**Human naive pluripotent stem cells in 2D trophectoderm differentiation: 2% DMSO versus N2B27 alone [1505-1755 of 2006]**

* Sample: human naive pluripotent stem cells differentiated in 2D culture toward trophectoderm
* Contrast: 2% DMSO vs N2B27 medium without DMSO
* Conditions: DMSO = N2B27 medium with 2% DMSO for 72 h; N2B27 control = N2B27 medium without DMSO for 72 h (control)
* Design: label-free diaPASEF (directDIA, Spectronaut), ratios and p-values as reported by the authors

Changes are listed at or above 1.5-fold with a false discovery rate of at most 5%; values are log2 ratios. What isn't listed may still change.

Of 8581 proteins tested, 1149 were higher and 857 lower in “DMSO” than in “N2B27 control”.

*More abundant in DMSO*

| symbol | description | log2 fold change | q |
| --- | --- | --- | --- |
| FAM114A2 | Protein FAM114A2 | +0.7 | 0.0003 |
| RABGAP1L | Rab GTPase-activating protein 1-like | +0.7 | 9e-06 |
| MMAB | Corrinoid adenosyltransferase MMAB | +0.7 | 2e-06 |
| WDR7 | WD repeat-containing protein 7 | +0.7 | 9e-08 |
| AGGF1 | Angiogenic factor with G patch and FHA domains 1 | +0.7 | 0.002 |
| REC8 | Meiotic recombination protein REC8 homolog | +0.7 | 0.002 |
| VARS2 | Valine--tRNA ligase, mitochondrial | +0.7 | 0.0002 |
| ZNF664 | Zinc finger protein 664 | +0.7 | 0.0001 |
| PRTG | Protogenin | +0.7 | 1e-05 |
| ZDHHC21 | Palmitoyltransferase ZDHHC21 | +0.7 | 8e-05 |
| PEAK1 | Inactive tyrosine-protein kinase PEAK1 | +0.7 | 0.003 |
| PHKB | Phosphorylase b kinase regulatory subunit beta | +0.7 | 3e-06 |
| UFL1 | E3 UFM1-protein ligase 1 | +0.7 | 2e-05 |
| NCK2 | Cytoplasmic protein NCK2 | +0.7 | 4e-05 |
| CYFIP2 | Cytoplasmic FMR1-interacting protein 2 | +0.7 | 1e-06 |
| OGA | Protein O-GlcNAcase | +0.7 | 1e-05 |
| PM20D2 | Xaa-Arg dipeptidase | +0.7 | 7e-05 |
| GDAP1 | Ganglioside-induced differentiation-associated protein 1 | +0.7 | 0.0005 |
| ABHD16A | Phosphatidylserine lipase ABHD16A | +0.7 | 2e-05 |
| ODC1 | Ornithine decarboxylase | +0.7 | 2e-06 |
| CELSR2 | Cadherin EGF LAG seven-pass G-type receptor 2 | +0.7 | 0.0005 |
| FOCAD | Focadhesin | +0.7 | 3e-06 |
| GOLM1 | Golgi membrane protein 1 | +0.7 | 1e-05 |
| APBB1IP | Amyloid beta A4 precursor protein-binding family B member 1-interacting protein | +0.7 | 0.02 |
| PDE4DIP | Myomegalin | +0.7 | 3e-05 |
| RUSF1 | RUS family member 1 | +0.7 | 3e-05 |
| PRDM2 | PR domain zinc finger protein 2 | +0.7 | 2e-06 |
| EXOC6B | Exocyst complex component 6B | +0.7 | 6e-05 |
| COMMD6 | COMM domain-containing protein 6 | +0.7 | 0.0002 |
| RILP | Rab-interacting lysosomal protein | +0.7 | 5e-05 |
| HADHB | Trifunctional enzyme subunit beta, mitochondrial | +0.7 | 1e-06 |
| PLGRKT | Plasminogen receptor (KT) | +0.7 | 0.0001 |
| TMLHE | Trimethyllysine dioxygenase, mitochondrial | +0.7 | 0.0002 |
| EPG5 | Ectopic P granules protein 5 homolog | +0.7 | 3e-05 |
| EPB41 | Protein 4.1 | +0.7 | 1e-06 |
| MON2 | Protein MON2 homolog | +0.7 | 7e-06 |
| GALNT6 | Polypeptide N-acetylgalactosaminyltransferase 6 | +0.7 | 9e-07 |
| MYH11 | Myosin-11 | +0.7 | 0.0006 |
| TXNDC16 | Thioredoxin domain-containing protein 16 | +0.7 | 0.0006 |
| CYRIA | CYFIP-related Rac1 interactor A | +0.7 | 0.002 |
| CDKN1B | Cyclin-dependent kinase inhibitor 1B | +0.7 | 0.0001 |
| UBE4A | Ubiquitin conjugation factor E4 A | +0.7 | 2e-05 |
| ARSB | Arylsulfatase B | +0.7 | 0.0001 |
| ADAM9 | Disintegrin and metalloproteinase domain-containing protein 9 | +0.7 | 8e-06 |
| EXOC3 | Exocyst complex component 3 | +0.7 | 2e-05 |
| PLA2G6 | 85/88 kDa calcium-independent phospholipase A2 | +0.7 | 2e-05 |
| STARD13 | StAR-related lipid transfer protein 13 | +0.7 | 0.003 |
| TBCEL | Tubulin-specific chaperone cofactor E-like protein | +0.7 | 0.0004 |
| ATP6V1D | V-type proton ATPase subunit D | +0.7 | 1e-05 |
| PDPK1 | 3-phosphoinositide-dependent protein kinase 1 | +0.7 | 4e-05 |
| ABCB8 | Mitochondrial potassium channel ATP-binding subunit | +0.7 | 1e-05 |
| EDEM3 | ER degradation-enhancing alpha-mannosidase-like protein 3 | +0.7 | 1e-06 |
| LRRC57 | Leucine-rich repeat-containing protein 57 | +0.7 | 1e-06 |
| VAMP7 | Vesicle-associated membrane protein 7 | +0.7 | 2e-06 |
| PEX13 | Peroxisomal membrane protein PEX13 | +0.7 | 5e-05 |
| SLC39A9 | Zinc transporter ZIP9 | +0.7 | 0.0002 |
| PPFIBP1 | Liprin-beta-1 | +0.7 | 9e-06 |
| DYNC2I1 | Cytoplasmic dynein 2 intermediate chain 1 | +0.7 | 0.0003 |
| VPS50 | Syndetin | +0.7 | 3e-07 |
| CLCC1 | Chloride channel CLIC-like protein 1 | +0.7 | 2e-06 |
| APOBEC3B | DNA dC->dU-editing enzyme APOBEC-3B | +0.7 | 7e-06 |
| RAB8B | Ras-related protein Rab-8B | +0.7 | 1e-06 |
| CLSTN1 | Calsyntenin-1 | +0.7 | 4e-05 |
| PCYOX1 | Prenylcysteine oxidase 1 | +0.7 | 4e-05 |
| DENND4C | DENN domain-containing protein 4C | +0.7 | 1e-06 |
| SSH2 | Protein phosphatase Slingshot homolog 2 | +0.7 | 3e-05 |
| ELOVL1 | Very long chain fatty acid elongase 1 | +0.7 | 2e-05 |
| VIPAS39 | Spermatogenesis-defective protein 39 homolog | +0.7 | 5e-06 |
| SPAG9 | C-Jun-amino-terminal kinase-interacting protein 4 | +0.7 | 4e-06 |
| PPP3CA | Protein phosphatase 3 catalytic subunit alpha | +0.7 | 0.0002 |
| VRK3 | Serine/threonine-protein kinase VRK3 | +0.7 | 1e-05 |
| MBTPS1 | Membrane-bound transcription factor site-1 protease | +0.7 | 0.0001 |
| SLC17A5 | Sialin | +0.7 | 0.0001 |
| DIPK2A | Divergent protein kinase domain 2A | +0.7 | 1e-05 |
| PNPLA8 | Calcium-independent phospholipase A2-gamma | +0.7 | 3e-05 |
| SEZ6L2 | Seizure 6-like protein 2 | +0.7 | 0.0002 |
| SLC9A1 | Sodium/hydrogen exchanger 1 | +0.7 | 2e-05 |
| ITPR2 | Inositol 1,4,5-trisphosphate-gated calcium channel ITPR2 | +0.7 | 2e-05 |
| PGLS | 6-phosphogluconolactonase | +0.7 | 2e-06 |
| TRIM21 | E3 ubiquitin-protein ligase TRIM21 | +0.7 | 5e-05 |
| ALDH9A1 | 4-trimethylaminobutyraldehyde dehydrogenase | +0.7 | 6e-06 |
| EXOC5 | Exocyst complex component 5 | +0.7 | 3e-05 |
| TNS1 | Tensin-1 | +0.7 | 0.0001 |
| SKIC2 | Superkiller complex protein 2 | +0.7 | 6e-06 |
| TGOLN2 | Trans-Golgi network integral membrane protein 2 | +0.7 | 0.0001 |
| CHURC1 | Protein Churchill | +0.7 | 5e-05 |
| CDC42BPG | Serine/threonine-protein kinase MRCK gamma | +0.7 | 2e-05 |
| PNPLA6 | Patatin-like phospholipase domain-containing protein 6 | +0.7 | 2e-05 |
| SCLT1 | Sodium channel and clathrin linker 1 | +0.7 | 0.01 |
| ZZEF1 | Zinc finger ZZ-type and EF-hand domain-containing protein 1 | +0.7 | 4e-05 |
| ZNF629 | Zinc finger protein 629 | +0.7 | 0.0002 |
| TEX11 | Testis-expressed protein 11 | +0.7 | 0.0004 |
| RNPEP | Aminopeptidase B | +0.7 | 5e-06 |
| TSC22D2 | TSC22 domain family protein 2 | +0.7 | 2e-05 |
| GALC | Galactocerebrosidase | +0.7 | 0.0001 |
| SMAP2 | Stromal membrane-associated protein 2 | +0.7 | 8e-05 |
| GGCX | Vitamin K-dependent gamma-carboxylase | +0.7 | 3e-05 |
| LYRM7 | Complex III assembly factor LYRM7 | +0.7 | 1e-06 |
| RAB3IP | Rab-3A-interacting protein | +0.7 | 3e-06 |
| CAMK2G | Calcium/calmodulin-dependent protein kinase type II subunit gamma | +0.7 | 1e-05 |
| PEX6 | Peroxisomal ATPase PEX6 | +0.7 | 2e-05 |
| GLB1 | Beta-galactosidase | +0.7 | 2e-06 |
| VPS36 | Vacuolar protein-sorting-associated protein 36 | +0.7 | 6e-06 |
| MGAT2 | Alpha-1,6-mannosyl-glycoprotein 2-beta-N-acetylglucosaminyltransferase | +0.7 | 2e-05 |
| EIF4G3 | Eukaryotic translation initiation factor 4 gamma 3 | +0.7 | 1e-05 |
| PALS1 | Protein PALS1 | +0.7 | 2e-06 |
| SPINT1 | Kunitz-type protease inhibitor 1 | +0.7 | 2e-05 |
| QDPR | Dihydropteridine reductase | +0.7 | 6e-07 |
| RTL8A | Retrotransposon Gag-like protein 8A | +0.7 | 7e-05 |
| STK4 | Serine/threonine-protein kinase 4 | +0.7 | 9e-06 |
| VPS45 | Vacuolar protein sorting-associated protein 45 | +0.7 | 6e-07 |
| DECR2 | Peroxisomal 2,4-dienoyl-CoA reductase [(3E)-enoyl-CoA-producing] | +0.7 | 1e-05 |
| VPS25 | Vacuolar protein-sorting-associated protein 25 | +0.7 | 5e-06 |
| CAP2 | Adenylyl cyclase-associated protein 2 | +0.7 | 9e-08 |
| TUBB3 | Tubulin beta-3 chain | +0.7 | 3e-05 |
| NECAP2 | Adaptin ear-binding coat-associated protein 2 | +0.7 | 5e-05 |
| MTR | Methionine synthase | +0.7 | 0.0001 |
| SYNJ2 | Synaptojanin-2 | +0.7 | 4e-05 |
| TMEM102 | Transmembrane protein 102 | +0.7 | 0.002 |
| LMTK2 | Serine/threonine-protein kinase LMTK2 | +0.7 | 0.0002 |
| OSBPL1A | Oxysterol-binding protein-related protein 1 | +0.7 | 0.0002 |
| WDR11 | WD repeat-containing protein 11 | +0.7 | 6e-06 |
| FXR2 | RNA-binding protein FXR2 | +0.7 | 1e-05 |
| FAM111B | Serine protease FAM111B | +0.7 | 0.0001 |
| EEF2K | Eukaryotic elongation factor 2 kinase | +0.7 | 0.0002 |
| AFDN | Afadin | +0.7 | 8e-06 |
| ATP1A1 | Sodium/potassium-transporting ATPase subunit alpha-1 | +0.7 | 1e-05 |
| RABIF | Guanine nucleotide exchange factor MSS4 | +0.7 | 0.0001 |
| SNF8 | Vacuolar-sorting protein SNF8 | +0.7 | 9e-06 |
| PARP4 | Protein mono-ADP-ribosyltransferase PARP4 | +0.7 | 6e-07 |
| MGRN1 | E3 ubiquitin-protein ligase MGRN1 | +0.7 | 6e-05 |
| DERPC | Decreased expression in renal and prostate cancer protein | +0.7 | 5e-06 |
| ANXA7 | Annexin A7 | +0.7 | 1e-06 |
| COMT | Catechol O-methyltransferase | +0.7 | 6e-06 |
| GALNT7 | N-acetylgalactosaminyltransferase 7 | +0.7 | 1e-05 |
| ALDH1L1 | Cytosolic 10-formyltetrahydrofolate dehydrogenase | +0.7 | 0.0006 |
| PPP2R5A | Serine/threonine-protein phosphatase 2A 56 kDa regulatory subunit alpha isoform | +0.7 | 6e-06 |
| EXD2 | Exonuclease 3'-5' domain-containing protein 2 | +0.7 | 8e-06 |
| ERP44 | Endoplasmic reticulum resident protein 44 | +0.7 | 8e-06 |
| ZDHHC12 | Palmitoyltransferase ZDHHC12 | +0.7 | 0.0003 |
| SIPA1L3 | Signal-induced proliferation-associated 1-like protein 3 | +0.7 | 4e-05 |
| RAP2C | Ras-related protein Rap-2c | +0.7 | 1e-05 |
| FBXO42 | F-box only protein 42 | +0.7 | 8e-05 |
| UBN1 | Ubinuclein-1 | +0.7 | 0.0003 |
| LMBR1 | Limb region 1 protein homolog | +0.7 | 0.0002 |
| LAMB1 | Laminin subunit beta-1 | +0.7 | 0.0001 |

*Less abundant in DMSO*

| gene | name | log2 fold change | q |
| --- | --- | --- | --- |
| SAAL1 | Protein SAAL1 | -0.6 | 0.0006 |
| ZNF114 | Zinc finger protein 114 | -0.6 | 0.0006 |
| CENPW | Centromere protein W | -0.6 | 0.04 |
| GFER | FAD-linked sulfhydryl oxidase ALR | -0.6 | 7e-05 |
| BOP1 | Ribosome biogenesis protein BOP1 | -0.6 | 5e-05 |
| TRPT1 | tRNA 2'-phosphotransferase 1 | -0.6 | 3e-05 |
| ZDHHC6 | Palmitoyltransferase ZDHHC6 | -0.6 | 0.05 |
| ATAD3B | ATPase family AAA domain-containing protein 3B | -0.6 | 2e-05 |
| QPCTL | Glutaminyl-peptide cyclotransferase-like protein | -0.6 | 2e-06 |
| CDH3 | Cadherin-3 | -0.6 | 0.0002 |
| MYBBP1A | Myb-binding protein 1A | -0.6 | 0.0003 |
| GTPBP2 | GTP-binding protein 2 | -0.6 | 5e-05 |
| PUS1 | Pseudouridylate synthase 1 homolog | -0.6 | 0.0001 |
| ACOT11 | Acyl-coenzyme A thioesterase 11 | -0.6 | 0.01 |
| ITM2C | Integral membrane protein 2C | -0.6 | 0.0003 |
| RFWD3 | E3 ubiquitin-protein ligase RFWD3 | -0.6 | 0.002 |
| RRP12 | RRP12-like protein | -0.6 | 9e-05 |
| MBD4 | Methyl-CpG-binding domain protein 4 | -0.6 | 1e-05 |
| GLUL | Glutamine synthetase | -0.6 | 3e-05 |
| RPUSD2 | Pseudouridylate synthase RPUSD2 | -0.6 | 4e-07 |
| SGF29 | SAGA-associated factor 29 | -0.6 | 1e-05 |
| NTMT1 | N-terminal Xaa-Pro-Lys N-methyltransferase 1 | -0.6 | 0.0003 |
| CHST4 | Carbohydrate sulfotransferase 4 | -0.6 | 0.001 |
| TIMM50 | Mitochondrial import inner membrane translocase subunit TIM50 | -0.6 | 0.001 |
| FZD5 | Frizzled-5 | -0.6 | 0.0001 |
| ADAT3 | Probable inactive tRNA-specific adenosine deaminase-like protein 3 | -0.6 | 2e-05 |
| USP36 | Ubiquitin carboxyl-terminal hydrolase 36 | -0.6 | 0.0003 |
| KTI12 | Protein KTI12 homolog | -0.6 | 0.0006 |
| FOXN3 | Forkhead box protein N3 | -0.6 | 0.01 |
| HDAC7 | Histone deacetylase 7 | -0.6 | 0.0007 |
| RNF8 | E3 ubiquitin-protein ligase RNF8 | -0.6 | 0.0005 |
| MAP3K20 | Mitogen-activated protein kinase kinase kinase 20 | -0.6 | 0.0006 |
| SERPINB6 | Serpin B6 | -0.6 | 0.0002 |
| SNAPC1 | snRNA-activating protein complex subunit 1 | -0.6 | 5e-05 |
| ACY1 | Aminoacylase-1 | -0.6 | 7e-05 |
| ENO2 | Gamma-enolase | -0.6 | 0.0003 |
| YARS1 | Tyrosine--tRNA ligase, cytoplasmic | -0.6 | 0.0001 |
| MEAF6 | Chromatin modification-related protein MEAF6 | -0.6 | 0.0004 |
| KNSTRN | Small kinetochore-associated protein | -0.6 | 3e-05 |
| DNAL1 | Dynein axonemal light chain 1 | -0.6 | 0.0002 |
| DNAJC7 | DnaJ homolog subfamily C member 7 | -0.6 | 6e-05 |
| GCHFR | GTP cyclohydrolase 1 feedback regulatory protein | -0.6 | 6e-05 |
| PYCR2 | Pyrroline-5-carboxylate reductase 2 | -0.6 | 0.0004 |
| IRF7 | Interferon regulatory factor 7 | -0.6 | 0.003 |
| SLC3A2 | Amino acid transporter heavy chain SLC3A2 | -0.6 | 0.0001 |
| NUDC | Nuclear migration protein nudC | -0.6 | 0.0001 |
| PUS7 | Pseudouridylate synthase 7 homolog | -0.6 | 0.0006 |
| UGP2 | UTP--glucose-1-phosphate uridylyltransferase | -0.6 | 0.0002 |
| TSPAN9 | Tetraspanin-9 | -0.6 | 0.009 |
| PGM2L1 | Glucose 1,6-bisphosphate synthase | -0.6 | 0.0005 |
| GPCPD1 | Glycerophosphocholine phosphodiesterase GPCPD1 | -0.6 | 0.0002 |
| CKB | Creatine kinase B-type | -0.6 | 0.0005 |
| PACSIN1 | Protein kinase C and casein kinase substrate in neurons protein 1 | -0.6 | 0.0008 |
| ALKBH7 | Alpha-ketoglutarate-dependent dioxygenase alkB homolog 7, mitochondrial | -0.6 | 0.001 |
| HNF4A | Hepatocyte nuclear factor 4-alpha | -0.6 | 5e-05 |
| PTRH2 | Peptidyl-tRNA hydrolase 2, mitochondrial | -0.6 | 1e-05 |
| RBBP4 | Histone-binding protein RBBP4 | -0.6 | 0.0002 |
| BFAR | Bifunctional apoptosis regulator | -0.6 | 0.001 |
| LUZP4 | Leucine zipper protein 4 | -0.6 | 0.001 |
| IPPK | Inositol-pentakisphosphate 2-kinase | -0.6 | 0.0007 |
| ZC4H2 | Zinc finger C4H2 domain-containing protein | -0.6 | 0.01 |
| ZNF131 | Zinc finger protein 131 | -0.6 | 0.0007 |
| TRIM65 | E3 ubiquitin-protein ligase TRIM65 | -0.6 | 6e-05 |
| GRK6 | G protein-coupled receptor kinase 6 | -0.6 | 0.001 |
| NME1 | Nucleoside diphosphate kinase A | -0.6 | 0.0007 |
| ARHGEF39 | Rho guanine nucleotide exchange factor 39 | -0.6 | 0.0006 |
| PES1 | Pescadillo homolog | -0.6 | 0.0002 |
| SCRN1 | Secernin-1 | -0.6 | 0.0002 |
| ATF7IP | Activating transcription factor 7-interacting protein 1 | -0.6 | 0.0003 |
| KIF21B | Kinesin-like protein KIF21B | -0.6 | 0.0005 |
| DHX33 | ATP-dependent RNA helicase DHX33 | -0.6 | 0.0002 |
| KCTD6 | BTB/POZ domain-containing protein KCTD6 | -0.6 | 0.0008 |
| TICRR | Treslin | -0.6 | 0.002 |
| WDR77 | Methylosome protein WDR77 | -0.6 | 0.0001 |
| PRKY | Putative serine/threonine-protein kinase PRKY | -0.6 | 0.008 |
| URB2 | Unhealthy ribosome biogenesis protein 2 homolog | -0.6 | 0.0001 |
| CAMSAP1 | Calmodulin-regulated spectrin-associated protein 1 | -0.6 | 0.0001 |
| DNAJA4 | DnaJ homolog subfamily A member 4 | -0.6 | 0.0003 |
| PRPF3 | U4/U6 small nuclear ribonucleoprotein Prp3 | -0.6 | 0.0004 |
| ZFAND6 | AN1-type zinc finger protein 6 | -0.6 | 7e-05 |
| KPTN | KICSTOR complex protein kaptin | -0.6 | 5e-05 |
| MICB | MHC class I polypeptide-related sequence B | -0.6 | 9e-05 |
| FAM83G | Protein FAM83G | -0.6 | 2e-05 |
| ABHD6 | Monoacylglycerol lipase ABHD6 | -0.6 | 7e-05 |
| PSPC1 | Paraspeckle component 1 | -0.6 | 0.0002 |
| CCDC28B | Coiled-coil domain-containing protein 28B | -0.6 | 0.03 |
| POP7 | Ribonuclease P protein subunit p20 | -0.6 | 0.0001 |
| TPX2 | Targeting protein for Xklp2 | -0.6 | 0.0006 |
| MRPL12 | Large ribosomal subunit protein bL12m | -0.6 | 0.0008 |
| CARS1 | Cysteine--tRNA ligase, cytoplasmic | -0.6 | 3e-05 |
| BCL7A | B-cell CLL/lymphoma 7 protein family member A | -0.6 | 0.003 |
| CD9 | CD9 antigen | -0.6 | 0.0008 |
| DOCK4 | Dedicator of cytokinesis protein 4 | -0.6 | 0.0002 |
| MTMR12 | Myotubularin-related protein 12 | -0.6 | 4e-05 |
| C19orf53 | Leydig cell tumor 10 kDa protein homolog | -0.6 | 0.0006 |
| TOMM40L | Mitochondrial import receptor subunit TOM40B | -0.6 | 0.002 |
| NME6 | Nucleoside diphosphate kinase 6 | -0.6 | 0.0003 |
| HERC5 | E3 ISG15--protein ligase HERC5 | -0.6 | 0.0004 |
| BCAR3 | Breast cancer anti-estrogen resistance protein 3 | -0.6 | 0.002 |
| DDX55 | ATP-dependent RNA helicase DDX55 | -0.6 | 0.0004 |
| DEPDC1B | DEP domain-containing protein 1B | -0.6 | 0.0008 |
| KLF4 | Krueppel-like factor 4 | -0.6 | 5e-05 |
| NAA80 | N-alpha-acetyltransferase 80 | -0.6 | 0.0001 |
| PPP4R1 | Serine/threonine-protein phosphatase 4 regulatory subunit 1 | -0.6 | 0.0004 |
| GIGYF1 | GRB10-interacting GYF protein 1 | -0.6 | 0.0002 |